# Proteins co-purifying with GFP-tagged STIM1 from human HEK293 cell lysates

STIM1 is usually described as an endoplasmic reticulum membrane protein that senses luminal calcium and, when stores empty, opens ORAI1 channels in the plasma membrane (store-operated calcium entry); this study found that it also carries a nuclear localization signal, enters the nucleus and associates with chromatin, more so after DNA crosslinking damage. To look for additional partners, including any linked to a nuclear role, HEK293 Flp-In T-REx cells were induced with doxycycline to express STIM1 fused to GFP (the construct encodes mouse STIM1). The fusion was captured with anti-GFP beads from detergent whole-cell lysates and compared with captures from cells expressing GFP alone.

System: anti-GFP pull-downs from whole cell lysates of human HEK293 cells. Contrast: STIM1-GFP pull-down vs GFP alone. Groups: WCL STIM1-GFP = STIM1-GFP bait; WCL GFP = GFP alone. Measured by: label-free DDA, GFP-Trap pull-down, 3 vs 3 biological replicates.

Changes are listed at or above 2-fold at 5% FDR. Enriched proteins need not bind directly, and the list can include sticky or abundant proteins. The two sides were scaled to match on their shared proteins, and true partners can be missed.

Of 711 proteins compared, 50 were enriched.

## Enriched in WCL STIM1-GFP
gene_name	protein	fold	replicates_agreeing	q
XPOT	Exportin-T	58-fold	3/3	9e-05
HSPA5	Endoplasmic reticulum chaperone BiP	16-fold	3/3	3e-05
PRKDC	DNA-dependent protein kinase catalytic subunit	10-fold	3/3	3e-05
ATP2A2	Sarcoplasmic/endoplasmic reticulum calcium ATPase 2	7.5-fold	3/3	0.0001
HSPA1B/HSPA1A	Heat shock 70 kDa protein 1B	6.6-fold	3/3	0.0002
DDX20	Probable ATP-dependent RNA helicase DDX20	6.3-fold	3/3	0.0006
BZW2	eIF5-mimic protein 1	6.3-fold	3/3	0.006
XPO1	Exportin-1	6.1-fold	3/3	0.002
IPO4	Importin-4	5.3-fold	3/3	0.0006
SEC61A1	Protein transport protein Sec61 subunit alpha isoform 1	5.1-fold	3/3	0.005
HSPA9	Stress-70 protein, mitochondrial	5.1-fold	3/3	0.002
GCN1	Stalled ribosome sensor GCN1	4.9-fold	3/3	0.0003
IPO7	Importin-7	4.6-fold	3/3	0.001
HSPA8	Heat shock cognate 71 kDa protein	4.6-fold	3/3	0.0006
SLC25A3	Solute carrier family 25 member 3	4.5-fold	3/3	0.002
EMD	Emerin	4.1-fold	3/3	0.004
TECR	Very-long-chain enoyl-CoA reductase	3.9-fold	3/3	0.0009
TMEM33	Transmembrane protein 33	3.7-fold	3/3	0.02
SLC25A6	ADP/ATP translocase 3	3.3-fold	3/3	0.02
SLC16A1	Monocarboxylate transporter 1	3.1-fold	3/3	0.004
LBR	Delta(14)-sterol reductase LBR	3.1-fold	3/3	0.0009
SCO1	Protein SCO1 homolog, mitochondrial	3-fold	3/3	0.02
SLC25A5	ADP/ATP translocase 2	2.8-fold	3/3	0.03
GK/GK3	Glycerol kinase	2.7-fold	3/3	0.006
PHB2	Prohibitin-2	2.6-fold	3/3	0.006
SET/SETSIP	Protein SET	2.6-fold	3/3	0.03
COPB1	Coatomer subunit beta	2.6-fold	3/3	0.02
HSD17B12	Very-long-chain 3-oxoacyl-CoA reductase	2.5-fold	3/3	0.02
SEC22B	Vesicle-trafficking protein SEC22b	2.2-fold	3/3	0.02
SLC25A10	Mitochondrial dicarboxylate carrier	2.2-fold	3/3	0.04
WDR18	WD repeat-containing protein 18	2.1-fold	3/3	0.03
PSMA4	Proteasome subunit alpha type-4	2-fold	3/3	0.01

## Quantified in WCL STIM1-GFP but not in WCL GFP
symbol	description	replicates_detected
UBR2	E3 ubiquitin-protein ligase UBR2	3/3
KIF14	Kinesin-like protein KIF14	3/3
STIM2	Stromal interaction molecule 2	3/3
NEURL4	Neuralized-like protein 4	3/3
IPO8	Importin-8	3/3
HERC2	E3 ubiquitin-protein ligase HERC2	3/3
SEL1L	Protein sel-1 homolog 1	3/3
PNPLA6	Patatin-like phospholipase domain-containing protein 6	3/3
TNPO3	Transportin-3	3/3
NUP205	Nuclear pore complex protein Nup205	3/3
DYM	Dymeclin	3/3
SAAL1	Protein SAAL1	3/3
LTN1	E3 ubiquitin-protein ligase listerin	3/3
FANCD2	Fanconi anemia group D2 protein	3/3
TELO2	Telomere length regulation protein TEL2 homolog	3/3
ATR	Serine/threonine-protein kinase ATR	3/3
CIAO2B	Cytosolic iron-sulfur assembly component 2B	3/3
STIM1	Stromal interaction molecule 1	3/3

Besides the bait and its paralog STIM2, the enriched set holds ER membrane proteins such as the SERCA2 calcium pump (ATP2A2), SEC61A1 and SEL1L, together with nuclear transport receptors (IPO4, IPO7, IPO8, XPO1, TNPO3), the nucleoporin NUP205 and the inner nuclear membrane proteins emerin and LBR. Heat shock chaperones (HSPA5, HSPA8, HSPA1A/B, HSPA9) are frequent binders of overexpressed tagged proteins and may not reflect specific interactions. Because the bait was overexpressed and extracted with detergent, co-purification does not by itself show direct or physiological binding.